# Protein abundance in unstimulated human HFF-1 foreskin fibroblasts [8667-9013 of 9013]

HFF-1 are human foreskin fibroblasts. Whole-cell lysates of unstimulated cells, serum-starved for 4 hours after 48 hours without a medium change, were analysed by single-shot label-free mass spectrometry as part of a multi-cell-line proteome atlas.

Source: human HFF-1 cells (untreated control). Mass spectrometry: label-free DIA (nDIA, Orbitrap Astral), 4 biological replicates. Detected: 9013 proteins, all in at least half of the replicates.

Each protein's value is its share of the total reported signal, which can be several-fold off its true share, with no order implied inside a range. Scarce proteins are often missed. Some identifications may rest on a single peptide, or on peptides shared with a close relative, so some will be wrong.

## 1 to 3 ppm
Gene,Name
ACKR3,Atypical chemokine receptor 3
ADAP1,Arf-GAP with dual PH domain-containing protein 1
ALDH8A1,2-aminomuconic semialdehyde dehydrogenase
ANKRD24,Ankyrin repeat domain-containing protein 24
AP1S3,AP-1 complex subunit sigma-3
APOBEC3G,DNA dC->dU-editing enzyme APOBEC-3G
AR,Androgen receptor
ARHGAP42,Rho GTPase-activating protein 42
ASB7,Ankyrin repeat and SOCS box protein 7
ASNSD1,Asparagine synthetase domain-containing protein 1
AXIN1,Axin-1
BEGAIN,Brain-enriched guanylate kinase-associated protein
BFAR,Bifunctional apoptosis regulator
BNC2,Zinc finger protein basonuclin-2
C4A,Complement C4-A
CBX7,Chromobox protein homolog 7
CCDC149,Coiled-coil domain-containing protein 149
CCDC61,Centrosomal protein CCDC61
CENPH,Centromere protein H
CEP20,Centrosomal protein 20
CERK,Ceramide kinase
CLDN23,Claudin-23
DEPDC7,DEP domain-containing protein 7
ELFN1,Protein ELFN1
ESPNL,Espin-like protein
FBRS,Probable fibrosin-1
FICD,Protein adenylyltransferase FICD
FOXO3B,Forkhead box protein O3B
GDPD1,Lysophospholipase D GDPD1
GFAP,Glial fibrillary acidic protein
GPSM2,G-protein-signaling modulator 2
GRIK2,"Glutamate receptor ionotropic, kainate 2"
GTDC1,tRNA-queuosine alpha-mannosyltransferase
GTF2IRD1,General transcription factor II-I repeat domain-containing protein 1
KATNBL1,KATNB1-like protein 1
KICS2,KICSTOR subunit 2
KIF3C,Kinesin-like protein KIF3C
KLHDC8B,Kelch domain-containing protein 8B
KRT16,"Keratin, type I cytoskeletal 16"
LTO1,Protein LTO1 homolog
LYPD3,Ly6/PLAUR domain-containing protein 3
MAT1A,S-adenosylmethionine synthase isoform type-1
MEF2A,Myocyte-specific enhancer factor 2A
MTLN,Mitoregulin
NAPB,Beta-soluble NSF attachment protein
PDE8B,"High affinity cAMP-specific and IBMX-insensitive 3',5'-cyclic phosphodiesterase 8B"
PEX11G,Peroxisomal membrane protein 11C
PIGA,Phosphatidylinositol N-acetylglucosaminyltransferase subunit A
PIGM,"GPI alpha-1,4-mannosyltransferase I, catalytic subunit"
PLXNB3,Plexin-B3
PPP1R14A,Protein phosphatase 1 regulatory subunit 14A
PRRT3,Proline-rich transmembrane protein 3
RAB3A,Ras-related protein Rab-3A
RALGAPA2,Ral GTPase-activating protein subunit alpha-2
RHBDD3,Rhomboid domain-containing protein 3
RNF10,E3 ubiquitin-protein ligase RNF10
RPGR,X-linked retinitis pigmentosa GTPase regulator
RWDD2A,RWD domain-containing protein 2A
S100A1,Protein S100-A1
SBSN,Suprabasin
SCAND1,SCAN domain-containing protein 1
SLC45A1,Proton-associated sugar transporter A
SLC6A9,Sodium- and chloride-dependent glycine transporter 1
SMN1,Survival motor neuron protein
SOS2,Son of sevenless homolog 2
SPATA13,Spermatogenesis-associated protein 13
SSX2IP,Afadin- and alpha-actinin-binding protein
TASP1,Threonine aspartase 1
TBXA2R,Thromboxane A2 receptor
TESK1,Dual specificity testis-specific protein kinase 1
TMEM147,BOS complex subunit TMEM147
TMEM53,Transmembrane protein 53
TNFAIP3,Tumor necrosis factor alpha-induced protein 3
TNIP2,TNFAIP3-interacting protein 2
TRAF1,TNF receptor-associated factor 1
TRIM62,E3 ubiquitin-protein ligase TRIM62
TRMT44,Probable tRNA (uracil-O(2)-)-methyltransferase
TRPC6,Short transient receptor potential channel 6
TSPYL4,Testis-specific Y-encoded-like protein 4
VEPH1,Ventricular zone-expressed PH domain-containing protein homolog 1
WTIP,Wilms tumor protein 1-interacting protein
YOD1,Ubiquitin thioesterase OTU1
YY1AP1,YY1-associated protein 1
ZBTB47,Zinc finger and BTB domain-containing protein 47
ZNF395,Zinc finger protein 395
ZNF407,Zinc finger protein 407
ZNF618,Zinc finger protein 618
ZNF639,Zinc finger protein 639
ZNF783,Zinc finger protein 783
ZNF865,Zinc finger protein 865

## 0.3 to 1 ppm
Symbol,Description
ABCC9,ATP-binding cassette sub-family C member 9
ABHD14A,Protein ABHD14A
ABTB2,Ankyrin repeat and BTB/POZ domain-containing protein 2
ACCS,1-aminocyclopropane-1-carboxylate synthase-like protein 1
AGO4,Protein argonaute-4
AJM1,Apical junction component 1 homolog
AKAP6,A-kinase anchor protein 6
AKNA,Microtubule organization protein AKNA
ALMS1,Centrosome-associated protein ALMS1
ARF1,ADP-ribosylation factor 1
ARL13B,ADP-ribosylation factor-like protein 13B
ARMCX5,Armadillo repeat-containing X-linked protein 5
ARNT2,Aryl hydrocarbon receptor nuclear translocator 2
ATG14,Beclin 1-associated autophagy-related key regulator
ATP23,Mitochondrial inner membrane protease ATP23 homolog
C1QTNF1,Complement C1q tumor necrosis factor-related protein 1
C1QTNF3,Complement C1q tumor necrosis factor-related protein 3
CARD10,Caspase recruitment domain-containing protein 10
CARD9,Caspase recruitment domain-containing protein 9
CCN3,CCN family member 3
CCNQ,Cyclin-Q
CCSER2,Serine-rich coiled-coil domain-containing protein 2
CD14,Monocyte differentiation antigen CD14
CDK20,Cyclin-dependent kinase 20
CDKL5,Cyclin-dependent kinase-like 5
CFAP97,Cilia- and flagella-associated protein 97
CFD,Complement factor D
CIB1,Calcium and integrin-binding protein 1
CILP,Cartilage intermediate layer protein 1
CLIC6,Chloride intracellular channel protein 6
CMTM4,CKLF-like MARVEL transmembrane domain-containing protein 4
COX10,"Protoheme IX farnesyltransferase, mitochondrial"
CPEB4,Cytoplasmic polyadenylation element-binding protein 4
CREBRF,CREB3 regulatory factor
CYP7B1,Cytochrome P450 7B1
DCDC2C,Doublecortin domain-containing protein 2C
DENND1B,DENN domain-containing protein 1B
DIS3L,DIS3-like exonuclease 1
DNAH6,Dynein axonemal heavy chain 6
DSCC1,Sister chromatid cohesion protein DCC1
E2F3,Transcription factor E2F3
EFCAB7,EF-hand calcium-binding domain-containing protein 7
EFHC1,EF-hand domain-containing protein 1
EPC1,Enhancer of polycomb homolog 1
EPHA3,Ephrin type-A receptor 3
ERICH5,Glutamate-rich protein 5
ERN1,Serine/threonine-protein kinase/endoribonuclease IRE1
ETS1,Protein C-ets-1
ETV3,ETS translocation variant 3
FAM117A,Protein FAM117A
FAM13B,Protein FAM13B
FAM219A,Protein FAM219A
FAM50B,Protein FAM50B
FBXO32,F-box only protein 32
FBXW4,F-box/WD repeat-containing protein 4
FGF5,Fibroblast growth factor 5
FHAD1,Forkhead-associated domain-containing protein 1
FMOD,Fibromodulin
FOXF1,Forkhead box protein F1
FOXP2,Forkhead box protein P2
GCNT4,"Beta-1,3-galactosyl-O-glycosyl-glycoprotein beta-1,6-N-acetylglucosaminyltransferase 4"
GDF5,Growth/differentiation factor 5
GLB1L,Beta-galactosidase-1-like protein
GLIS1,Zinc finger protein GLIS1
GSTT2B,Glutathione S-transferase theta-2B
GUCY1A1,Guanylate cyclase soluble subunit alpha-1
HDAC11,Histone deacetylase 11
HFM1,Probable ATP-dependent DNA helicase HFM1
HMGXB3,HMG domain-containing protein 3
ICE2,Little elongation complex subunit 2
IFI44,Interferon-induced protein 44
IL13RA1,Interleukin-13 receptor subunit alpha-1
ING1,Inhibitor of growth protein 1
INPP5E,Phosphatidylinositol polyphosphate 5-phosphatase type IV
INSIG2,Insulin-induced gene 2 protein
IQCE,IQ domain-containing protein E
ISG20,Interferon-stimulated gene 20 kDa protein
KCNN3,Small conductance calcium-activated potassium channel protein 3
KCTD16,BTB/POZ domain-containing protein KCTD16
KCTD6,BTB/POZ domain-containing protein KCTD6
KIT,Mast/stem cell growth factor receptor Kit
KRT3,"Keratin, type II cytoskeletal 3"
KRT84,"Keratin, type II cuticular Hb4"
KYNU,Kynureninase
LRIG2,Leucine-rich repeats and immunoglobulin-like domains protein 2
LRRC75A,Leucine-rich repeat-containing protein 75A
LY96,Lymphocyte antigen 96
LZTS3,Leucine zipper putative tumor suppressor 3
MACROD2,ADP-ribose glycohydrolase MACROD2
MAGEH1,Melanoma-associated antigen H1
MAMLD1,Mastermind-like domain-containing protein 1
MAP3K1,Mitogen-activated protein kinase kinase kinase 1
METAP1D,"Methionine aminopeptidase 1D, mitochondrial"
METTL22,Methyltransferase-like protein 22
MID2,Probable E3 ubiquitin-protein ligase MID2
MIER2,Mesoderm induction early response protein 2
MKNK2,MAP kinase-interacting serine/threonine-protein kinase 2
MKS1,Tectonic-like complex member MKS1
MLLT3,Protein AF-9
MMP19,Matrix metalloproteinase-19
MORC4,MORC family CW-type zinc finger protein 4
MRPL52,Large ribosomal subunit protein mL52
MSANTD4,Myb/SANT-like DNA-binding domain-containing protein 4
MTMR11,Myotubularin-related protein 11
N4BP2L2,NEDD4-binding protein 2-like 2
NINJ1,Ninjurin-1
NOA1,Nitric oxide-associated protein 1
NPTX1,Neuronal pentraxin-1
OGN,Mimecan
OLFML1,Olfactomedin-like protein 1
PAGR1,PAXIP1-associated glutamate-rich protein 1
PAOX,Peroxisomal N(1)-acetyl-spermine/spermidine oxidase
PCBP3,Poly(rC)-binding protein 3
PDE4A,"3',5'-cyclic-AMP phosphodiesterase 4A"
PHTF2,Protein PHTF2
PIGW,Glucosaminyl-phosphatidylinositol-acyltransferase PIGW
PLAAT3,Phospholipase A and acyltransferase 3
PLCL1,Inactive phospholipase C-like protein 1
PNMA8A,Paraneoplastic antigen-like protein 8A
PPP2R3C,Serine/threonine-protein phosphatase 2A regulatory subunit B'' subunit gamma
PRDM2,PR domain zinc finger protein 2
PREX1,"Phosphatidylinositol 3,4,5-trisphosphate-dependent Rac exchanger 1 protein"
PRKX,cAMP-dependent protein kinase catalytic subunit PRKX
PSRC1,Proline/serine-rich coiled-coil protein 1
PTCH1,Protein patched homolog 1
PTOV1,Prostate tumor-overexpressed gene 1 protein
PXYLP1,2-phosphoxylose phosphatase 1
QSER1,Glutamine and serine-rich protein 1
RFFL,E3 ubiquitin-protein ligase rififylin
RFXANK,DNA-binding protein RFXANK
RGPD5,RANBP2-like and GRIP domain-containing protein 5/6
RIPOR3,RIPOR family member 3
RNF145,RING finger protein 145
RNF26,E3 ubiquitin-protein ligase RNF26
RNF7,RING-box protein 2
RNPEPL1,Aminopeptidase RNPEPL1
RUBCN,Run domain Beclin-1-interacting and cysteine-rich domain-containing protein
RWDD3,RWD domain-containing protein 3
SDHAF1,"Succinate dehydrogenase assembly factor 1, mitochondrial"
SERGEF,Secretion-regulating guanine nucleotide exchange factor
SETD5,Histone-lysine N-methyltransferase SETD5
SETD9,SET domain-containing protein 9
SFR1,Swi5-dependent recombination DNA repair protein 1 homolog
SH2B3,SH2B adapter protein 3
SHCBP1,SHC SH2 domain-binding protein 1
SHOC1,Protein shortage in chiasmata 1 ortholog
SHQ1,Protein SHQ1 homolog
SLC10A7,Sodium/bile acid cotransporter 7
SLC15A3,Solute carrier family 15 member 3
SLC1A1,Excitatory amino acid transporter 3
SLC25A42,Mitochondrial coenzyme A transporter SLC25A42
SLC25A51,Mitochondrial nicotinamide adenine dinucleotide transporter SLC25A51
SLC2A13,Proton myo-inositol cotransporter
SLC35D2,Nucleotide sugar transporter SLC35D2
SLC38A4,Sodium-coupled neutral amino acid transporter 4
SLC39A9,Zinc transporter ZIP9
SLC46A1,Proton-coupled folate transporter
SPOP,Speckle-type POZ protein
SRD5A3,Polyprenal reductase
SS18L2,SS18-like protein 2
STK16,Serine/threonine-protein kinase 16
SULT1A3/SULT1A4,Sulfotransferase 1A3
SULT1C4,Sulfotransferase 1C4
TAFAZZIN,Tafazzin
TBC1D32,Protein broad-minded
TBKBP1,TANK-binding kinase 1-binding protein 1
TCAIM,"T-cell activation inhibitor, mitochondrial"
TCEAL8,Transcription elongation factor A protein-like 8
TEPSIN,AP-4 complex accessory subunit Tepsin
TESK2,Dual specificity testis-specific protein kinase 2
THEMIS2,Protein THEMIS2
TM7SF3,Transmembrane 7 superfamily member 3
TMCO6,Transmembrane and coiled-coil domain-containing protein 6
TMEM184B,Transmembrane protein 184B
TMTC4,Protein O-mannosyl-transferase TMTC4
TNFRSF10A,Tumor necrosis factor receptor superfamily member 10A
TOB2,Protein Tob2
TPK1,Thiamine pyrophosphokinase 1
TRDMT1,tRNA (cytosine(38)-C(5))-methyltransferase
TRMT2B,tRNA (uracil-5-)-methyltransferase homolog B
TSPAN5,Tetraspanin-5
TSPYL2,Testis-specific Y-encoded-like protein 2
TUBE1,Tubulin epsilon chain
ULK4,Serine/threonine-protein kinase ULK4
UROC1,Urocanate hydratase
VSIG10,V-set and immunoglobulin domain-containing protein 10
WFDC1,WAP four-disulfide core domain protein 1
ZBTB9,Zinc finger and BTB domain-containing protein 9
ZC3H6,Zinc finger CCCH domain-containing protein 6
ZC3H8,Zinc finger CCCH domain-containing protein 8
ZCCHC10,Zinc finger CCHC domain-containing protein 10
ZCCHC7,Zinc finger CCHC domain-containing protein 7
ZFP64,Zinc finger protein 64
ZFP90,Zinc finger protein 90 homolog
ZNF445,Zinc finger protein 445
ZNF561,Zinc finger protein 561
ZNF623,Zinc finger protein 623
ZNF646,Zinc finger protein 646
ZNF652,Zinc finger protein 652
ZNF654,Zinc finger protein 654
ZNF691,Zinc finger protein 691
ZNF845,Zinc finger protein 845
ZNG1C/ZNG1E,Zinc-regulated GTPase metalloprotein activator 1C
ZSCAN21,Zinc finger and SCAN domain-containing protein 21

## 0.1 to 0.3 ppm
Gene name,Protein
ADCY4,Adenylate cyclase type 4
ADSS1,Adenylosuccinate synthetase isozyme 1
ASPN,Asporin
ATP10A,Phospholipid-transporting ATPase VA
CGRRF1,Cell growth regulator with RING finger domain protein 1
DGCR6,Protein DGCR6
FBXO27,F-box only protein 27
FREM3,FRAS1-related extracellular matrix protein 3
FSIP2,Fibrous sheath-interacting protein 2
GXYLT2,Glucoside xylosyltransferase 2
IRX5,Iroquois-class homeodomain protein IRX-5
KMT5A,N-lysine methyltransferase KMT5A
LY6K,Lymphocyte antigen 6K
NAGS,"N-acetylglutamate synthase, mitochondrial"
NFE2L2,Nuclear factor erythroid 2-related factor 2
NSD1,"Histone-lysine N-methyltransferase, H3 lysine-36 specific"
PACSIN1,Protein kinase C and casein kinase substrate in neurons protein 1
PCNX1,Pecanex-like protein 1
PDE3A,"cGMP-inhibited 3',5'-cyclic phosphodiesterase 3A"
PDE4B,"3',5'-cyclic-AMP phosphodiesterase 4B"
PDGFC,Platelet-derived growth factor C
PIAS3,E3 SUMO-protein ligase PIAS3
PLEKHH3,Pleckstrin homology domain-containing family H member 3
PROS1,Vitamin K-dependent protein S
RAB11FIP3,Rab11 family-interacting protein 3
RGPD2,RANBP2-like and GRIP domain-containing protein 2
RNF121,E3 ubiquitin ligase RNF121
RTL6,Retrotransposon Gag-like protein 6
S100PBP,S100P-binding protein
SCUBE1,"Signal peptide, CUB and EGF-like domain-containing protein 1"
SEMA5B,Semaphorin-5B
SHOX2,Short stature homeobox protein 2
SIVA1,Apoptosis regulatory protein Siva
STK33,Serine/threonine-protein kinase 33
TFDP2,Transcription factor Dp-2
TRPM3,Transient receptor potential cation channel subfamily M member 3
VNN1,Pantetheinase
WNK4,Serine/threonine-protein kinase WNK4
WSB2,WD repeat and SOCS box-containing protein 2
XYLT1,Xylosyltransferase 1
ZFPM2,Zinc finger protein ZFPM2
ZNF564,Zinc finger protein 564
ZNF573,Zinc finger protein 573
ZNF580,Zinc finger protein 580

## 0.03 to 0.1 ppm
Gene,Name
ARHGEF4,Rho guanine nucleotide exchange factor 4
CAPRIN2,Caprin-2
FAHD2B,"Oxaloacetate tautomerase FAHD2B, mitochondrial"
FAM193B,Protein FAM193B
MREG,Melanoregulin
RGS22,Regulator of G-protein signaling 22
TCHP,Trichoplein keratin filament-binding protein

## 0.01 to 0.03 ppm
Gene,Name
CACFD1,Calcium channel flower homolog

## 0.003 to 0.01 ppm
Gene name,Name
NEURL2,Neuralized-like protein 2